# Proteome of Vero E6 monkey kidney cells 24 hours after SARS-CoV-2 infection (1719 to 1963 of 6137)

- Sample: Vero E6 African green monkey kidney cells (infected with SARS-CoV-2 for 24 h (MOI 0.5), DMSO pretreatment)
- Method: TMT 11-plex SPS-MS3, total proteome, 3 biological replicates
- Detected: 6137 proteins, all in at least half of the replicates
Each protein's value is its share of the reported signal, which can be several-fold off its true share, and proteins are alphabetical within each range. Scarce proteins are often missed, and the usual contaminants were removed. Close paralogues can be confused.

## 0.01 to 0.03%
A0A0D9QV23 (Methyltransferase-like protein); A0A0D9QXJ8 (UDENN domain-containing protein); A0A0D9QYA3 (NAC-A/B domain-containing protein); A0A0D9R2T6 (Prothymosin alpha); A0A0D9R3P9 (Protein kinase domain-containing protein); A0A0D9R541 (LAM_G_DOMAIN domain-containing protein); A0A0D9R6J8 (Uncharacterized protein); A0A0D9R8T8 (Mago homolog B, exon junction complex subunit); A0A0D9RGF2 (Protein phosphatase 4 regulatory subunit 2); A0A0D9RKR3 (Large ribosomal subunit protein uL29m); A0A0D9RQN1 (Cytochrome c oxidase subunit 7C, mitochondrial); A0A0D9RT05 (Tudor domain-containing protein); A0A0D9RUA5 (L-lactate dehydrogenase); A0A0D9S640 (Transcription termination factor 2); A0A0D9S7X1 (Histone deacetylase 1); A0A0D9SBF6 (PDZ domain-containing protein); A0A0D9SCI5 (Ubiquitin-like domain-containing protein); A0A0D9SDA4 (RRM domain-containing protein); AARS2 (Alanyl-tRNA synthetase 2, mitochondrial); ABCC3 (ATP binding cassette subfamily C member 3); ABHD11 (Abhydrolase domain containing 11); ADD1 (Adducin 1); ALPK2 (Alpha kinase 2); ANAPC1 (Anaphase promoting complex subunit 1); ANKHD1 (ANK_REP_REGION domain-containing protein); AP1G1 (AP-1 complex subunit gamma); ARHGEF28 (Rho guanine nucleotide exchange factor 28); ARL2 (ADP ribosylation factor like GTPase 2).
ARPIN (Clat_adaptor_s domain-containing protein); ASNA1 (Guided entry of tail-anchored proteins factor 3, ATPase); ASPH (Aspartate beta-hydroxylase); ATRX (ATRX chromatin remodeler); BCAM (Basal cell adhesion molecule (Lutheran blood group)); BCL9L (BCL9 like); BCS1L (BCS1 homolog, ubiquinol-cytochrome c reductase complex chaperone); BNIP1 (BCL2 interacting protein 1); BRD2 (Bromodomain containing 2); BTF3 (Transcription factor BTF3); CAMK1 (Calcium/calmodulin dependent protein kinase I); CANT1 (Calcium activated nucleotidase 1); CCDC43 (Coiled-coil domain containing 43); CD109 (CD109 molecule); CD2BP2 (CD2 cytoplasmic tail binding protein 2); CD9 (Tetraspanin); CDK13 (Cyclin dependent kinase 13); CHAF1A (Chromatin assembly factor 1 subunit A); CHP1 (Calcineurin like EF-hand protein 1); CIAO1 (Probable cytosolic iron-sulfur protein assembly protein CIAO1); CLYBL (Citrate lyase beta like); CMTR1 (Cap methyltransferase 1); CNP (2',3'-cyclic-nucleotide 3'-phosphodiesterase); CNPY3 (Canopy FGF signaling regulator 3); COG6 (Conserved oligomeric Golgi complex subunit 6); COLEC12 (Collectin subfamily member 12); COPE (Coatomer subunit epsilon); COPS2 (COP9 signalosome subunit 2).
COX19 (Cytochrome c oxidase assembly factor COX19); CPPED1 (Calcineurin like phosphoesterase domain containing 1); CRTAP (Cartilage associated protein); CSNK1A1 (Casein kinase 1 alpha 1); CSRP1 (Cysteine and glycine rich protein 1); CTDP1 (RNA polymerase II subunit A C-terminal domain phosphatase); CTSD (Cathepsin D); DCP1A (Decapping mRNA 1A); DDA1 (DET1 and DDB1 associated 1); DDB2 (Damage specific DNA binding protein 2); DDX39B (DExD-box helicase 39B); DNAJB12 (DnaJ heat shock protein family (Hsp40) member B12); DOCK7 (Dedicator of cytokinesis 7); DPYSL4 (Dihydropyrimidinase like 4); DRAP1 (DR1 associated protein 1); DTYMK (Deoxythymidylate kinase); DYNLL2 (Dynein light chain); EDC3 (Enhancer of mRNA decapping 3); EDC4 (Enhancer of mRNA decapping 4); EDF1 (Endothelial differentiation related factor 1); EFL1 (Elongation factor like GTPase 1); EIF2B3 (Eukaryotic translation initiation factor 2B subunit gamma); EIF2S2 (Eukaryotic translation initiation factor 2 subunit beta); ELMO2 (Engulfment and cell motility 2); EMC4 (ER membrane protein complex subunit 4); ENOSF1 (Enolase superfamily member 1); EPHX1 (Epoxide hydrolase); EPS15 (Epidermal growth factor receptor pathway substrate 15).
ESF1 (ESF1 nucleolar pre-rRNA processing protein homolog); ETFB (Electron transfer flavoprotein subunit beta); EXOSC3 (Exosome component 3); FADS1 (Fatty acid desaturase 1); FBLN1 (Fibulin-1); FLOT2 (Flotillin); FTSJ3 (pre-rRNA processing protein FTSJ3); GALNT2 (Polypeptide N-acetylgalactosaminyltransferase); GAPVD1 (GTPase activating protein and VPS9 domains 1); GBA (Glucosylceramidase); GCC2 (GRIP and coiled-coil domain containing 2); GCLC (Glutamate-cysteine ligase catalytic subunit); GCSH (Glycine cleavage system H protein); GFAP (Glial fibrillary acidic protein); GLG1 (Golgi glycoprotein 1); GNAI3 (G protein subunit alpha i3); GNAS (Guanine nucleotide-binding protein G(s) subunit alpha); GNE (Glucosamine (UDP-N-acetyl)-2-epimerase/N-acetylmannosamine kinase); GOLM1 (Golgi membrane protein 1); GPKOW (G-patch domain and KOW motifs); GPX1 (Glutathione peroxidase); GSDMD (Gasdermin D); HIP1R (Huntingtin interacting protein 1 related); HIST1H1C (Histone cluster 1 H1 family member c); HSD17B2 (Hydroxysteroid 17-beta dehydrogenase 2); HUWE1 (HECT, UBA and WWE domain containing E3 ubiquitin protein ligase 1); IDH2 (Isocitrate dehydrogenase); INPP5B (Inositol polyphosphate-5-phosphatase B).
IRAK4 (Interleukin 1 receptor associated kinase 4); KPNA1 (Importin subunit alpha); LDAH (Lipid droplet associated hydrolase); LMAN1 (Lectin, mannose binding 1); LNPK (Lunapark, ER junction formation factor); LSM14A (LSM14A mRNA processing body assembly factor); LUC7L (LUC7 like); LUZP1 (Leucine zipper protein 1); MAP2K7 (Mitogen-activated protein kinase kinase 7); MBD3 (Methyl-CpG binding domain protein 3); MCFD2 (Multiple coagulation factor deficiency 2); METTL3 (Methyltransferase like 3); MGARP (Mitochondria localized glutamic acid rich protein); MINDY3 (MINDY lysine 48 deubiquitinase 3); MPRIP (Myosin phosphatase Rho-interacting protein); MRPL16 (Mitochondrial ribosomal protein L16); MRPL27 (Mitochondrial ribosomal protein L27); MRPL9 (Mitochondrial ribosomal protein L9); MRPS34 (Mitochondrial ribosomal protein S34); MRPS5 (Mitochondrial ribosomal protein S5); MSH2 (DNA mismatch repair protein); MTDH (Metadherin); MTMR1 (Myotubularin related protein 1); MTPAP (Mitochondrial poly(A) polymerase); NAE1 (NEDD8-activating enzyme E1 regulatory subunit); NAT10 (RNA cytidine acetyltransferase); NDUFA12 (NADH dehydrogenase [ubiquinone] 1 alpha subcomplex subunit 12); NDUFAF7 (Protein arginine methyltransferase NDUFAF7).
NDUFB10 (NADH:ubiquinone oxidoreductase subunit B10); NIBAN2 (Niban apoptosis regulator 2); NIPBL (Nipped-B protein); NIT2 (Nitrilase family member 2); NPLOC4 (NPL4 homolog, ubiquitin recognition factor); NPTN (Neuroplastin); NXT1 (Nuclear transport factor 2 like export factor 1); OGA (O-GlcNAcase); PCMT1 (Protein-L-isoaspartate O-methyltransferase); PDLIM4 (PDZ and LIM domain 4); PDLIM5 (PDZ and LIM domain 5); PDZK1 (PDZ domain containing 1); PFDN2 (Prefoldin subunit 2); PFKL (ATP-dependent 6-phosphofructokinase); PGD (Phosphogluconate dehydrogenase); PHAX (Phosphorylated adaptor for RNA export); PIP4K2C (Phosphatidylinositol-5-phosphate 4-kinase type 2 gamma); PMPCB (Peptidase, mitochondrial processing beta subunit); POLA2 (DNA polymerase alpha subunit B); POLDIP3 (DNA polymerase delta interacting protein 3); POLR2H (RNA polymerase II subunit H); POLR2I (DNA-directed RNA polymerase subunit); POLRMT (DNA-directed RNA polymerase); POP1 (POP1 homolog, ribonuclease P/MRP subunit); PPIL4 (Peptidyl-prolyl cis-trans isomerase); PPM1B (PPM-type phosphatase domain-containing protein); PPP1CB (Serine/threonine-protein phosphatase); PPP2R2D (Serine/threonine-protein phosphatase 2A 55 kDa regulatory subunit B).
PPP4R3A (Protein phosphatase 4 regulatory subunit 3A); PRKRIP1 (PRKR interacting protein 1); PRORP (Mitochondrial ribonuclease P catalytic subunit); PSMD13 (Proteasome 26S subunit, non-ATPase 13); PTGR1 (Prostaglandin reductase 1); PTGR2 (Prostaglandin reductase 2); PTK2 (Protein tyrosine kinase 2); RAB18 (RAB18, member RAS oncogene family); RAB5C (RAB5C, member RAS oncogene family); RAF1 (Raf-1 proto-oncogene, serine/threonine kinase); RALB (RAS like proto-oncogene B); RBMS2 (RNA binding motif single stranded interacting protein 2); RFC1 (Replication factor C subunit 1); RFC3 (Replication factor C subunit 3); RGS10 (Regulator of G protein signaling 10); RHEB (Ras homolog, mTORC1 binding); RING1 (Ring finger protein 1); RIPK1 (Receptor interacting serine/threonine kinase 1); RNF20 (E3 ubiquitin protein ligase); RNF40 (E3 ubiquitin protein ligase); RPA3 (Replication protein A3); RPL15 (Ribosomal protein L15); RPUSD3 (RNA pseudouridine synthase D3); RRP1B (Ribosomal RNA processing 1B); RSF1 (Remodeling and spacing factor 1); RSU1 (Ras suppressor protein 1); RWDD1 (RWD domain containing 1); SCAF8 (SR-related CTD associated factor 8).
SCRN1 (Secernin 1); SDF2L1 (Stromal cell derived factor 2 like 1); SFPQ (Splicing factor proline and glutamine rich); SKP1 (S-phase kinase associated protein 1); SLC25A12 (Solute carrier family 25 member 12); SLC30A1 (Solute carrier family 30 member 1); SLC35B2 (Solute carrier family 35 member B2); SLC4A7 (Anion exchange protein); SMARCA1 (SWI/SNF related, matrix associated, actin dependent regulator of chromatin, subfamily a, member 1); SMNDC1 (Survival motor neuron domain containing 1); SNRPA (Small nuclear ribonucleoprotein polypeptide A); SOX11 (Transcription factor SOX); SRPRA (SRP receptor subunit alpha); SRR (Serine racemase); SRSF5 (Serine and arginine rich splicing factor 5); STAG1 (Stromal antigen 1); STK3 (Serine/threonine kinase 3); STXBP3 (Syntaxin binding protein 3); SUCLA2 (Succinate-CoA ligase ADP-forming beta subunit); THEM6 (Thioesterase superfamily member 6); THOC3 (THO complex 3); TIMM21 (Translocase of inner mitochondrial membrane 21); TM9SF1 (Transmembrane 9 superfamily member); TMPO (Thymopoietin); TMTC3 (Transmembrane O-mannosyltransferase targeting cadherins 3); TOMM34 (Translocase of outer mitochondrial membrane 34); TRAPPC3 (Trafficking protein particle complex subunit); TRIM21 (Tripartite motif containing 21).
TRIM5 (Tripartite motif-containing protein 5); TSG101 (Tumor susceptibility 101); TUFT1 (Tuftelin 1); TXNDC17 (Thioredoxin domain containing 17); UBE2H (Ubiquitin conjugating enzyme E2 H); UBE2Q1 (Ubiquitin conjugating enzyme E2 Q1); UBE3A (Ubiquitin-protein ligase E3A); UCHL3 (Ubiquitin carboxyl-terminal hydrolase); USO1 (USO1 vesicle transport factor); USP8 (Ubiquitin carboxyl-terminal hydrolase); UTP15 (UTP15 small subunit processome component); VAC14 (VAC14 component of PIKFYVE complex); VPS50 (VPS50 subunit of EARP/GARPII complex); WARS2 (Tryptophanyl tRNA synthetase 2, mitochondrial); WIPI2 (WD repeat domain, phosphoinositide interacting 2); XPNPEP1 (X-prolyl aminopeptidase 1); YTHDF2 (YTH N6-methyladenosine RNA binding protein 2); ZC3H18 (Zinc finger CCCH-type containing 18); ZMYM2 (Zinc finger MYM-type containing 2); ZMYM4 (Zinc finger MYM-type containing 4); ZNF280C (Zinc finger protein 280C).